PG 35:2

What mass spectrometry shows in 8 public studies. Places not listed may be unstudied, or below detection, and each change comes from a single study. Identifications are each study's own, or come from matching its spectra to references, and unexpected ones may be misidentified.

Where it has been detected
* Huh7 cells (Homo sapiens); 1 study
* pancreatic cyst fluid (Homo sapiens); 1 study
* feces (Mus musculus); 1 study
* epididymal adipose tissue (Mus musculus); 1 study
* skeletal muscle (Mus musculus); 1 study
* heart (Mus musculus); 1 study
* cultured cells (Sinorhizobium meliloti); 1 study

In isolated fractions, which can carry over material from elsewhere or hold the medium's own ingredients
* gastrocnemius muscle, mitochondria (Rattus norvegicus); 1 study

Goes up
* pSymB deletion vs wild type — intracellular metabolites of Sinorhizobium meliloti Rm2011 cells grown in M9 minimal medium with sucrose — 2.2-fold (n=5)

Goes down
* pSymA deletion vs wild type — intracellular metabolites of Sinorhizobium meliloti Rm2011 cells grown in M9 minimal medium with sucrose — 1.9-fold (n=5)